# apeB, Probable M18 family aminopeptidase 2, Mycolicibacterium smegmatis [A0R4G8]

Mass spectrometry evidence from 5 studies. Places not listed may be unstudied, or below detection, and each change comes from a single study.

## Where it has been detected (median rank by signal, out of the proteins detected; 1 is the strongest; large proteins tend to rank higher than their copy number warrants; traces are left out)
• cultured cells: #700 of 3200 (4 studies, 450 to 790)

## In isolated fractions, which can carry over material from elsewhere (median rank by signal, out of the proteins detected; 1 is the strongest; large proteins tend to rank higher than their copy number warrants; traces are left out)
• cultured cells, ribosomes: #460 of 3100 (1 study)
• cultured cells, soluble fraction: #350 of 1600 (1 study)